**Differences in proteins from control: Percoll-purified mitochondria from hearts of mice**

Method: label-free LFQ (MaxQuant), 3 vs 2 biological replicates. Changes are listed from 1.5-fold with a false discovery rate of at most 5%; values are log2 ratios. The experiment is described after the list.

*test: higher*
gene name,protein id,protein name,log2 fold change,replicates agreeing
Aldh1l2,Q8K009,Mitochondrial 10-formyltetrahydrofolate dehydrogenase,+4.7,3/3
Cyb5r1,Q9DB73,NADH-cytochrome b5 reductase 1,+4.1,3/3
Trnt1,Q8K1J6,"CCA tRNA nucleotidyltransferase 1, mitochondrial",+3.8,3/3
Stoml2,Q99JB2,"Stomatin-like protein 2, mitochondrial",+2.9,3/3
Shmt2,Q9CZN7,"Serine hydroxymethyltransferase, mitochondrial",+2.9,3/3
Mif,P34884,Macrophage migration inhibitory factor,+2.6,3/3
Rexo2,Q9D8S4,"Oligoribonuclease, mitochondrial",+2.3,3/3
Htra2,Q9JIY5,"Serine protease HTRA2, mitochondrial",+2.3,3/3
Lonp1,Q8CGK3,"Lon protease homolog, mitochondrial",+2.3,3/3
Pnpla8,Q8K1N1,Calcium-independent phospholipase A2-gamma,+2.2,3/3
Gsr,P47791,"Glutathione reductase, mitochondrial",+1.8,3/3
Them4,Q3UUI3,Acyl-coenzyme A thioesterase THEM4,+1.8,3/3
Spryd4,Q91WK1,SPRY domain-containing protein 4,+1.7,3/3
Aars2,Q14CH7,"Alanine--tRNA ligase, mitochondrial",+1.7,3/3
Ghitm,Q91VC9,Growth hormone-inducible transmembrane protein,+1.7,3/3
Aldh1b1,Q9CZS1,"Aldehyde dehydrogenase X, mitochondrial",+1.7,3/3
Gk,Q64516,Glycerol kinase,+1.6,3/3
Cyb5r3,Q9DCN2,NADH-cytochrome b5 reductase 3,+1.6,3/3
Acot9/Acot10,Q9R0X4,"Acyl-coenzyme A thioesterase 9, mitochondrial",+1.5,3/3
Acsf2,Q8VCW8,"Medium-chain acyl-CoA ligase ACSF2, mitochondrial",+1.5,3/3
Lyrm2,Q8R033,LYR motif-containing protein 2,+1.4,3/3
Tomm5,B1AXP6,Mitochondrial import receptor subunit TOM5 homolog,+1.4,3/3
Clpb,Q60649,Mitochondrial disaggregase,+1.4,3/3
Yars2,Q8BYL4,"Tyrosine--tRNA ligase, mitochondrial",+1.4,3/3
Afg3l2,Q8JZQ2,Mitochondrial inner membrane m-AAA protease component AFG3L2,+1.4,3/3
Gfer,P56213,FAD-linked sulfhydryl oxidase ALR,+1.4,3/3
Spg7,Q3ULF4,Mitochondrial inner membrane m-AAA protease component paraplegin,+1.4,3/3
Acot2,Q9QYR9,"Acyl-coenzyme A thioesterase 2, mitochondrial",+1.4,3/3
Adck1,Q9D0L4,AarF domain-containing protein kinase 1,+1.3,3/3
Sdhaf2,Q8C6I2,"Succinate dehydrogenase assembly factor 2, mitochondrial",+1.3,3/3
Sod1,P08228,Superoxide dismutase [Cu-Zn],+1.3,3/3
Serhl,Q9EPB5,Serine hydrolase-like protein,+1.2,3/3
Card19,Q9D1I2,Caspase recruitment domain-containing protein 19,+1.2,3/3
Chchd6,Q91VN4,MICOS complex subunit Mic25,+1.2,3/3
Atad3a,Q925I1,ATPase family AAA domain-containing protein 3A,+1.2,3/3
Clpx,Q9JHS4,"ATP-dependent clpX-like chaperone, mitochondrial",+1.2,3/3
Fdxr,Q61578,"NADPH:adrenodoxin oxidoreductase, mitochondrial",+1.1,3/3
Cpt1a,P97742,"Carnitine O-palmitoyltransferase 1, liver isoform",+1.1,3/3
2310061I04Rik,B8JJ66,RIKEN cDNA 2310061I04 gene,+1.1,3/3
Hk1,P17710,Hexokinase-1,+1.1,3/3
Bdh1,Q80XN0,"D-beta-hydroxybutyrate dehydrogenase, mitochondrial",+1.1,3/3
Lars2,Q8VDC0,"Probable leucine--tRNA ligase, mitochondrial",+1.1,3/3
Uqcc5,Q8C1Q6,Ubiquinol-cytochrome c reductase complex assembly factor 5,+1.0,3/3
Tmem11,Q8BK08,"Transmembrane protein 11, mitochondrial",+1.0,3/3
Bola1,Q9D8S9,BolA-like protein 1,+1.0,3/3
Rpl18,P35980,Large ribosomal subunit protein eL18,+1.0,3/3
Chchd2,Q9D1L0,Coiled-coil-helix-coiled-coil-helix domain-containing protein 2,+1.0,3/3
Timm9,Q9WV98,Mitochondrial import inner membrane translocase subunit Tim9,+1.0,3/3
Surf1,P09925,Surfeit locus protein 1,+1.0,3/3
Nudt8,Q9CR24,Mitochondrial coenzyme A diphosphatase NUDT8,+1.0,3/3
Ptges2,Q8BWM0,Prostaglandin E synthase 2,+0.9,3/3
Coa3,Q9D2R6,"Cytochrome c oxidase assembly factor 3 homolog, mitochondrial",+0.9,3/3
Grpel1,Q99LP6,"GrpE protein homolog 1, mitochondrial",+0.9,3/3
Atpaf1,Q811I0,ATP synthase mitochondrial F1 complex assembly factor 1,+0.9,3/3
Hspe1,Q64433,"10 kDa heat shock protein, mitochondrial",+0.9,3/3
Tmem160,Q9D938,Transmembrane protein 160,+0.9,3/3
Timm10,P62073,Mitochondrial import inner membrane translocase subunit Tim10,+0.9,3/3
Tubb4b,P68372,Tubulin beta-4B chain,+0.9,2/2
Gls,D3Z7P3,"Glutaminase kidney isoform, mitochondrial",+0.9,3/3
Fam136a,Q9CR98,Protein FAM136A,+0.9,3/3
Timm29,Q8BGX2,Mitochondrial import inner membrane translocase subunit Tim29,+0.9,3/3
Abcb7,Q61102,"Iron-sulfur clusters transporter ABCB7, mitochondrial",+0.9,3/3
Pgam2,O70250,Phosphoglycerate mutase 2,+0.9,3/3
Slc25a22,Q9D6M3,Mitochondrial glutamate carrier 1,+0.9,3/3
Fam210a,Q8BGY7,Protein FAM210A,+0.9,3/3
Ptrh2,Q8R2Y8,"Peptidyl-tRNA hydrolase 2, mitochondrial",+0.9,3/3
Timm13,P62075,Mitochondrial import inner membrane translocase subunit Tim13,+0.8,3/3
Smpx,Q9DC77,Small muscular protein,+0.8,3/3
Maip1,Q8BHE8,"m-AAA protease-interacting protein 1, mitochondrial",+0.8,3/3
Slmap,Q3URD3,Sarcolemmal membrane-associated protein,+0.8,3/3
Tfb1m,Q8JZM0,"Dimethyladenosine transferase 1, mitochondrial",+0.8,3/3
Nfu1,Q9QZ23,"NFU1 iron-sulfur cluster scaffold homolog, mitochondrial",+0.8,3/3
Slc25a5,P51881,ADP/ATP translocase 2,+0.8,3/3
Hdhd3,Q9CYW4,Haloacid dehalogenase-like hydrolase domain-containing protein 3,+0.8,3/3
Atp5if1,O35143,"ATPase inhibitor, mitochondrial",+0.8,3/3
Suclg2,Q9Z2I8,"Succinate--CoA ligase [GDP-forming] subunit beta, mitochondrial",+0.8,3/3
Cox17,P56394,Cytochrome c oxidase copper chaperone,+0.8,3/3
Pcbd2,Q9CZL5,Pterin-4-alpha-carbinolamine dehydratase 2,+0.8,3/3
Dnaja3,Q99M87,"DnaJ homolog subfamily A member 3, mitochondrial",+0.8,3/3
Hspa9,P38647,"Stress-70 protein, mitochondrial",+0.8,3/3
Pam16,Q9CQV1,Mitochondrial import inner membrane translocase subunit TIM16,+0.8,3/3
Timm44,O35857,Mitochondrial import inner membrane translocase subunit TIM44,+0.8,3/3
Lap3,Q9CPY7,Cytosol aminopeptidase,+0.8,3/3
Tmem126a,Q9D8Y1,Transmembrane protein 126A,+0.8,3/3
Yme1l1,O88967,ATP-dependent zinc metalloprotease YME1L1,+0.8,3/3
Acot7,Q91V12,Cytosolic acyl coenzyme A thioester hydrolase,+0.7,3/3
Tomm70,Q9CZW5,Mitochondrial import receptor subunit TOM70,+0.7,3/3
Gfm2,Q8R2Q4,"Ribosome-releasing factor 2, mitochondrial",+0.7,3/3
Gpx4,O70325,Phospholipid hydroperoxide glutathione peroxidase GPX4,+0.7,3/3
Fxn,O35943,"Frataxin, mitochondrial",+0.7,3/3
Fam162a,Q9D6U8,Protein FAM162A,+0.7,3/3
Ptpmt1,Q66GT5,Phosphatidylglycerophosphatase and protein-tyrosine phosphatase 1,+0.7,3/3
Hibadh,Q99L13,"3-hydroxyisobutyrate dehydrogenase, mitochondrial",+0.7,3/3
Hspd1,P63038,"60 kDa heat shock protein, mitochondrial",+0.7,3/3
Pmpca,Q9DC61,Mitochondrial-processing peptidase subunit alpha,+0.7,3/3
Ndufaf2,Q59J78,NADH dehydrogenase [ubiquinone] 1 alpha subcomplex assembly factor 2,+0.7,3/3
Rab10,P61027,Ras-related protein Rab-10,+0.7,3/3
Ak2,Q9WTP6,"Adenylate kinase 2, mitochondrial",+0.7,3/3
Timm10b,Q9WV96,Mitochondrial import inner membrane translocase subunit Tim10 B,+0.7,3/3
Slc30a9,Q5IRJ6,"Proton-coupled zinc antiporter SLC30A9, mitochondrial",+0.7,3/3
Acyp2,P56375,Acylphosphatase-2,+0.7,2/2
Iba57,Q8CAK1,"Iron-sulfur cluster assembly factor IBA57, mitochondrial",+0.7,3/3
Hdhd5,Q91WM2,Haloacid dehalogenase-like hydrolase domain-containing 5,+0.7,3/3
C1qbp,O35658,"Complement component 1 Q subcomponent-binding protein, mitochondrial",+0.7,3/3
Nars2,Q8BGV0,Asparaginyl-tRNA synthetase,+0.7,3/3
Flad1,Q8R123,FAD synthase,+0.7,3/3
Acp6,Q8BP40,Lysophosphatidic acid phosphatase type 6,+0.7,3/3
Txn,P10639,Thioredoxin,+0.6,3/3
Rdh13,Q8CEE7,Retinol dehydrogenase 13,+0.6,3/3
Tars2,Q3UQ84,"Threonine--tRNA ligase, mitochondrial",+0.6,3/3
Phb2,O35129,Prohibitin-2,+0.6,3/3
Nme2,Q01768,Nucleoside diphosphate kinase B,+0.6,3/3
Agk,Q9ESW4,"Acylglycerol kinase, mitochondrial",+0.6,3/3
Pmpcb,Q9CXT8,Mitochondrial-processing peptidase subunit beta,+0.6,3/3

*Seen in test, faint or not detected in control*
symbol,protein id,description,replicates detected
Aldh18a1,Q9Z110,Delta-1-pyrroline-5-carboxylate synthase,3/3
Mthfd2,P18155,"Bifunctional methylenetetrahydrofolate dehydrogenase/cyclohydrolase, mitochondrial",3/3
Pck2,Q8BH04,"Phosphoenolpyruvate carboxykinase [GTP], mitochondrial",3/3
Maoa,Q64133,Amine oxidase [flavin-containing] A,3/3
Pycr1,Q922W5,"Pyrroline-5-carboxylate reductase 1, mitochondrial",3/3
Mthfd1l,Q3V3R1,"Monofunctional C1-tetrahydrofolate synthase, mitochondrial",3/3
Gars1,Q9CZD3,Glycine--tRNA ligase,3/3
Mtres1,Q9CQF4,Mitochondrial transcription rescue factor 1,3/3
Timm8a1,Q9WVA2,Mitochondrial import inner membrane translocase subunit Tim8 A,3/3
Ppia,P17742,Peptidyl-prolyl cis-trans isomerase A,3/3
Comtd1,Q8BIG7,Catechol O-methyltransferase domain-containing protein 1,3/3
Pycr2,Q922Q4,Pyrroline-5-carboxylate reductase 2,3/3
Pisd,Q8BSF4,"Phosphatidylserine decarboxylase proenzyme, mitochondrial",3/3
Dnajc15,Q78YY6,DnaJ homolog subfamily C member 15,3/3
Htatip2,Q9Z2G9,Protein HTATIP2,3/3
Cox15,Q8BJ03,Heme A synthase COX15,3/3
Antkmt,Q501J2,Adenine nucleotide translocase lysine N-methyltransferase,3/3
Hebp1,Q9R257,Heme-binding protein 1,3/3
Lyrm9,Q3UN90,LYR motif-containing protein 9,3/3
Coq8b,Q566J8,"Atypical kinase COQ8B, mitochondrial",3/3
Hsp90ab1,P11499,Heat shock protein HSP 90-beta,3/3
Nln,Q91YP2,"Neurolysin, mitochondrial",3/3
Eef1a1,P10126,Elongation factor 1-alpha 1,3/3
Parl,Q5XJY4,"Presenilin-associated rhomboid-like protein, mitochondrial",3/3
Bax,Q07813,Apoptosis regulator BAX,3/3

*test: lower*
symbol,accession,description,log2 fold change,replicates agreeing
Ndufb6,Q3UIU2,NADH dehydrogenase [ubiquinone] 1 beta subcomplex subunit 6,-6.2,3/3
Cox6a2,P43023,"Cytochrome c oxidase subunit 6A2, mitochondrial",-4.6,3/3
Cox7c,P17665,"Cytochrome c oxidase subunit 7C, mitochondrial",-4.2,2/2
Mrps9,Q9D7N3,Small ribosomal subunit protein uS9m,-3.8,2/2
Slirp,Q9D8T7,"SRA stem-loop-interacting RNA-binding protein, mitochondrial",-3.7,2/2
Mrps31,Q61733,Small ribosomal subunit protein mS31,-3.5,2/2
Ndufb9,Q9CQJ8,NADH dehydrogenase [ubiquinone] 1 beta subcomplex subunit 9,-3.5,3/3
Ndufb7,Q9CR61,NADH dehydrogenase [ubiquinone] 1 beta subcomplex subunit 7,-3.5,3/3
Ndufa7,Q9Z1P6,NADH dehydrogenase [ubiquinone] 1 alpha subcomplex subunit 7,-3.3,3/3
Ndufs5,Q99LY9,NADH dehydrogenase [ubiquinone] iron-sulfur protein 5,-3.2,3/3
Cox6b1,P56391,Cytochrome c oxidase subunit 6B1,-3.2,3/3
Ndufa12,Q7TMF3,NADH dehydrogenase [ubiquinone] 1 alpha subcomplex subunit 12,-3.2,3/3
Ndufb8,Q9D6J5,"NADH dehydrogenase [ubiquinone] 1 beta subcomplex subunit 8, mitochondrial",-3.1,3/3
Mybpc3,E9Q9T8,"Myosin-binding protein C, cardiac-type",-3.1,3/3
Ndufv1,Q91YT0,"NADH dehydrogenase [ubiquinone] flavoprotein 1, mitochondrial",-3.0,3/3
Ndufs6,P52503,"NADH dehydrogenase [ubiquinone] iron-sulfur protein 6, mitochondrial",-3.0,3/3
Ndufs1,Q91VD9,"NADH-ubiquinone oxidoreductase 75 kDa subunit, mitochondrial",-3.0,3/3
Ndufa2,Q9CQ75,NADH dehydrogenase [ubiquinone] 1 alpha subcomplex subunit 2,-3.0,3/3
Mtnd5,P03921,NADH-ubiquinone oxidoreductase chain 5,-3.0,2/2
Ndufs4,Q9CXZ1,"NADH dehydrogenase [ubiquinone] iron-sulfur protein 4, mitochondrial",-3.0,3/3
Ndufa10,Q99LC3,"NADH dehydrogenase [ubiquinone] 1 alpha subcomplex subunit 10, mitochondrial",-2.9,3/3
Ndufb4,Q9CQC7,NADH dehydrogenase [ubiquinone] 1 beta subcomplex subunit 4,-2.9,3/3
Ndufa6,Q9CQZ5,NADH dehydrogenase [ubiquinone] 1 alpha subcomplex subunit 6,-2.9,3/3
Ndufa13,Q9ERS2,NADH dehydrogenase [ubiquinone] 1 alpha subcomplex subunit 13,-2.8,3/3
Ndufv2,Q9D6J6,"NADH dehydrogenase [ubiquinone] flavoprotein 2, mitochondrial",-2.8,3/3
Lrpprc,Q6PB66,"Leucine-rich PPR motif-containing protein, mitochondrial",-2.8,3/3
Uqcr11,Q9CPX8,Cytochrome b-c1 complex subunit 10,-2.8,2/2
Cox6c,Q9CPQ1,Cytochrome c oxidase subunit 6C,-2.8,3/3
Cox5b,P19536,"Cytochrome c oxidase subunit 5B, mitochondrial",-2.7,3/3
Kif5b,Q61768,Kinesin-1 heavy chain,-2.7,2/2
Mrpl40,Q9Z2Q5,Large ribosomal subunit protein mL40,-2.7,3/3
Ndufs3,Q9DCT2,"NADH dehydrogenase [ubiquinone] iron-sulfur protein 3, mitochondrial",-2.7,3/3
Mtco2,P00405,Cytochrome c oxidase subunit 2,-2.6,3/3
Ndufc2,Q9CQ54,NADH dehydrogenase [ubiquinone] 1 subunit C2,-2.6,3/3
Ndufa5,Q9CPP6,NADH dehydrogenase [ubiquinone] 1 alpha subcomplex subunit 5,-2.6,3/3
Uqcrq,Q9CQ69,Cytochrome b-c1 complex subunit 8,-2.6,3/3
Ndufs2,Q91WD5,"NADH dehydrogenase [ubiquinone] iron-sulfur protein 2, mitochondrial",-2.6,3/3
Ndufs8,Q8K3J1,"NADH dehydrogenase [ubiquinone] iron-sulfur protein 8, mitochondrial",-2.6,3/3
Ndufa8,Q9DCJ5,NADH dehydrogenase [ubiquinone] 1 alpha subcomplex subunit 8,-2.5,3/3
Ndufs7,Q9DC70,"NADH dehydrogenase [ubiquinone] iron-sulfur protein 7, mitochondrial",-2.5,3/3
Gja1,P23242,Gap junction alpha-1 protein,-2.5,3/3
Ndufa11,Q9D8B4,NADH dehydrogenase [ubiquinone] 1 alpha subcomplex subunit 11,-2.5,3/3
Mrpl22,Q8BU88,Large ribosomal subunit protein uL22m,-2.5,2/2
Uqcrc1,Q9CZ13,"Cytochrome b-c1 complex subunit 1, mitochondrial",-2.5,3/3
Uqcrb,Q9D855,Cytochrome b-c1 complex subunit 7,-2.5,3/3
Uqcrc2,Q9DB77,"Cytochrome b-c1 complex subunit 2, mitochondrial",-2.4,3/3
Ptcd3,Q14C51,Small ribosomal subunit protein mS39,-2.4,3/3
Uqcrfs1,Q9CR68,"Cytochrome b-c1 complex subunit Rieske, mitochondrial",-2.4,3/3
Mrpl44,Q9CY73,Large ribosomal subunit protein mL44,-2.3,2/2
Mrps30,Q9D0G0,Large ribosomal subunit protein mL65,-2.3,3/3
Cox5a,P12787,"Cytochrome c oxidase subunit 5A, mitochondrial",-2.3,3/3
Tefm,Q5SSK3,"Transcription elongation factor, mitochondrial",-2.3,2/2
Ndufa4,Q62425,Cytochrome c oxidase subunit NDUFA4,-2.3,3/3
Ndufb10,Q9DCS9,NADH dehydrogenase [ubiquinone] 1 beta subcomplex subunit 10,-2.3,3/3
Myh6,Q02566,Myosin-6,-2.3,3/3
Mrpl24,Q9CQ06,Large ribosomal subunit protein uL24m,-2.3,2/2
Ndufa9,Q9DC69,"NADH dehydrogenase [ubiquinone] 1 alpha subcomplex subunit 9, mitochondrial",-2.2,3/3
Coq10a,E9Q3H6,"Coenzyme Q-binding protein COQ10 homolog B, mitochondrial",-2.2,3/3
Mrps23,Q8VE22,Small ribosomal subunit protein mS23,-2.1,2/2
Ndufb5,Q9CQH3,"NADH dehydrogenase [ubiquinone] 1 beta subcomplex subunit 5, mitochondrial",-1.9,3/3
Mtnd4,P03911,NADH-ubiquinone oxidoreductase chain 4,-1.9,2/2
Hbb-b1,P02088,Hemoglobin subunit beta-1,-1.8,3/3
Mrpl47,Q8K2Y7,Large ribosomal subunit protein uL29m,-1.8,3/3
Mrps6,P58064,Small ribosomal subunit protein bS6m,-1.8,3/3
Mtatp8,P03930,ATP synthase F(0) complex subunit 8,-1.7,3/3
Cma1,P21844,Chymase,-1.7,2/2
Hba,P01942,Hemoglobin subunit alpha,-1.7,3/3
Ndufb11,O09111,"NADH dehydrogenase [ubiquinone] 1 beta subcomplex subunit 11, mitochondrial",-1.6,3/3
Coq7,P97478,"NADPH-dependent 3-demethoxyubiquinone 3-hydroxylase, mitochondrial",-1.6,3/3
Cox4i1,P19783,"Cytochrome c oxidase subunit 4 isoform 1, mitochondrial",-1.6,3/3
Mrpl53,Q9D1H8,Large ribosomal subunit protein mL53,-1.6,3/3
Mmut,P16332,"Methylmalonyl-CoA mutase, mitochondrial",-1.6,3/3
Vars2,Q3U2A8,"Valine--tRNA ligase, mitochondrial",-1.6,3/3
Mrps22,Q9CXW2,Small ribosomal subunit protein mS22,-1.5,3/3
Gstk1,Q9DCM2,Glutathione S-transferase kappa 1,-1.5,3/3
Coq6,Q8R1S0,"Ubiquinone biosynthesis monooxygenase COQ6, mitochondrial",-1.5,3/3
Coq3,Q8BMS4,"Ubiquinone biosynthesis O-methyltransferase, mitochondrial",-1.5,3/3
Ivd,Q9JHI5,"Isovaleryl-CoA dehydrogenase, mitochondrial",-1.3,3/3
Tbrg4,Q91YM4,FAST kinase domain-containing protein 4,-1.3,3/3
Uqcr10,Q8R1I1,Cytochrome b-c1 complex subunit 9,-1.3,3/3
Maob,Q8BW75,Amine oxidase [flavin-containing] B,-1.3,3/3
Mrps28,Q9CY16,Small ribosomal subunit protein bS1m,-1.3,3/3
Spr,Q64105,Sepiapterin reductase,-1.2,3/3
Aldh6a1,Q9EQ20,"Methylmalonate-semialdehyde/malonate-semialdehyde dehydrogenase [acylating], mitochondrial",-1.2,3/3
Fech,P22315,"Ferrochelatase, mitochondrial",-1.2,3/3
Aldh4a1,Q8CHT0,"Delta-1-pyrroline-5-carboxylate dehydrogenase, mitochondrial",-1.2,3/3
Fundc2,Q9D6K8,FUN14 domain-containing protein 2,-1.2,2/2
Mrpl23,O35972,Large ribosomal subunit protein uL23m,-1.2,2/2
Ech1,O35459,"Delta(3,5)-Delta(2,4)-dienoyl-CoA isomerase, mitochondrial",-1.2,3/3
Mrpl43,Q99N89,Large ribosomal subunit protein mL43,-1.2,3/3
Echdc3,Q9D7J9,"Enoyl-CoA hydratase domain-containing protein 3, mitochondrial",-1.2,3/3
Myl3,P09542,Myosin light chain 3,-1.2,3/3
Dnajc28,Q8VCE1,DnaJ homolog subfamily C member 28,-1.2,2/2
Endog,O08600,"Endonuclease G, mitochondrial",-1.1,3/3
Mcee,Q9D1I5,"Methylmalonyl-CoA epimerase, mitochondrial",-1.1,3/3
Bckdk,O55028,Branched-chain alpha-ketoacid dehydrogenase kinase,-1.1,3/3
Mcpt4,P21812,Mast cell protease 4,-1.1,3/3
Gcdh,Q60759,"Glutaryl-CoA dehydrogenase, mitochondrial",-1.1,3/3
Dglucy,Q8BH86,"D-glutamate cyclase, mitochondrial",-1.1,3/3
Myl2,P51667,"Myosin regulatory light chain 2, ventricular/cardiac muscle isoform",-1.1,3/3
Acsl1,P41216,Long-chain-fatty-acid--CoA ligase 1,-1.1,3/3
Mrps27,Q8BK72,Small ribosomal subunit protein mS27,-1.0,3/3
Pdk2,Q9JK42,"[Pyruvate dehydrogenase (acetyl-transferring)] kinase isozyme 2, mitochondrial",-1.0,3/3
Atp5mk,Q78IK2,"ATP synthase F(0) complex subunit k, mitochondrial",-1.0,3/3
Mmaa,Q8C7H1,"Methylmalonic aciduria type A homolog, mitochondrial",-1.0,3/3
Macrod1,Q922B1,ADP-ribose glycohydrolase MACROD1,-1.0,3/3
Higd1a,Q9JLR9,"HIG1 domain family member 1A, mitochondrial",-1.0,2/2
Aldh2,P47738,"Aldehyde dehydrogenase, mitochondrial",-0.9,3/3
Actc1,P68033,"Actin, alpha cardiac muscle 1",-0.9,3/3
Tufm,Q8BFR5,"Elongation factor Tu, mitochondrial",-0.9,3/3
Atp5mf,P56135,"ATP synthase F(0) complex subunit f, mitochondrial",-0.9,3/3
Acad12,D3Z7X0,"Acyl-Coenzyme A dehydrogenase family, member 12",-0.9,3/3
Srl,Q7TQ48,Sarcalumenin,-0.9,2/2
Dbt,P53395,"Lipoamide acyltransferase component of branched-chain alpha-keto acid dehydrogenase complex, mitochondrial",-0.9,3/3
Glrx2,Q923X4,"Glutaredoxin-2, mitochondrial",-0.9,3/3
Mfn1,Q811U4,Mitofusin-1,-0.9,3/3
Cox6a1,P43024,"Cytochrome c oxidase subunit 6A1, mitochondrial",-0.9,3/3
Isca1,Q9D924,"Iron-sulfur cluster assembly 1 homolog, mitochondrial",-0.9,3/3
Mpst,Q99J99,3-mercaptopyruvate sulfurtransferase,-0.9,3/3
S2bpcox16,E9PVN6,"Cytochrome c oxidase assembly protein COX16 homolog, mitochondrial",-0.8,3/3
Mpv17,P19258,Mitochondrial inner membrane protein Mpv17,-0.8,2/2
Coq5,Q9CXI0,"2-methoxy-6-polyprenyl-1,4-benzoquinol methylase, mitochondrial",-0.8,3/3
Coq9,Q8K1Z0,"Ubiquinone biosynthesis protein COQ9, mitochondrial",-0.8,3/3
Acad8,Q9D7B6,"Isobutyryl-CoA dehydrogenase, mitochondrial",-0.8,3/3
Mb,P04247,Myoglobin,-0.8,3/3
Cox20,Q9D7J4,"Cytochrome c oxidase assembly protein COX20, mitochondrial",-0.8,3/3
Dut,Q9CQ43,Deoxyuridine 5'-triphosphate nucleotidohydrolase,-0.8,3/3
Msrb2,Q78J03,"Methionine-R-sulfoxide reductase B2, mitochondrial",-0.8,3/3
Acadsb,Q9DBL1,"Short/branched chain specific acyl-CoA dehydrogenase, mitochondrial",-0.8,3/3
Aldh9a1,Q9JLJ2,4-trimethylaminobutyraldehyde dehydrogenase,-0.8,2/2
Atp5pd,Q9DCX2,"ATP synthase peripheral stalk subunit d, mitochondrial",-0.7,3/3
Mrpl10,Q3TBW2,Large ribosomal subunit protein uL10m,-0.7,3/3
Mterf2,Q8BKY8,"Transcription termination factor 2, mitochondrial",-0.7,3/3
Tha1,Q6XPS7,L-threonine aldolase,-0.7,3/3
Mccc1,Q99MR8,"Methylcrotonoyl-CoA carboxylase subunit alpha, mitochondrial",-0.7,3/3
Atp5me,Q06185,"ATP synthase F(0) complex subunit e, mitochondrial",-0.7,3/3
Coq8a,Q60936,"Atypical kinase COQ8A, mitochondrial",-0.7,3/3
Adhfe1,Q8R0N6,"Hydroxyacid-oxoacid transhydrogenase, mitochondrial",-0.7,3/3
Slc25a42,Q8R0Y8,Mitochondrial coenzyme A transporter SLC25A42,-0.7,3/3
Mccc2,Q3ULD5,"Methylcrotonoyl-CoA carboxylase beta chain, mitochondrial",-0.7,3/3
Kyat3,Q71RI9,Kynurenine--oxoglutarate transaminase 3,-0.6,3/3
Eno3,P21550,Beta-enolase,-0.6,3/3
Bckdha,P50136,"2-oxoisovalerate dehydrogenase subunit alpha, mitochondrial",-0.6,3/3
Pdk4,O70571,"[Pyruvate dehydrogenase (acetyl-transferring)] kinase isozyme 4, mitochondrial",-0.6,3/3
Mrps34,Q9JIK9,Small ribosomal subunit protein mS34,-0.6,3/3
Ndufab1,Q9CR21,"Acyl carrier protein, mitochondrial",-0.6,3/3
Sdhaf4,Q8BTE0,"Succinate dehydrogenase assembly factor 4, mitochondrial",-0.6,3/3
Nit2,Q9JHW2,Omega-amidase NIT2,-0.6,3/3
Acat1,Q8QZT1,"Acetyl-CoA acetyltransferase, mitochondrial",-0.6,3/3

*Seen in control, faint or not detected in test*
gene,accession,description,replicates detected
Tfam,P40630,"Transcription factor A, mitochondrial",2/2

What differed: Tfam knockout vs control. TFAM is the mitochondrial transcription factor that packages mtDNA and is required both for its transcription and for keeping its copy number. Tfam was deleted in heart with Cre recombinase acting on floxed alleles, and purified heart mitochondria from end-stage knockouts were compared with floxed controls without Cre.

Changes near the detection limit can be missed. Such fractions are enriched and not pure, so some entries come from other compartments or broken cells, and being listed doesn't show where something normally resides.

TFAM itself is not detected in the knockout, and many complex I and complex IV subunits fall by five- to more than tenfold. Mitochondrial one-carbon and proline synthesis enzymes (Mthfd2, Mthfd1l, Shmt2, Aldh1l2, Aldh18a1, Pycr1, Pycr2) rise sharply, alongside proteases such as Lonp1 and Htra2. Lower cardiac myosin-binding protein C, cardiac actin and myoglobin likely reflect differences in cytosolic carry-over into the mitochondrial preparation rather than changes in mitochondria.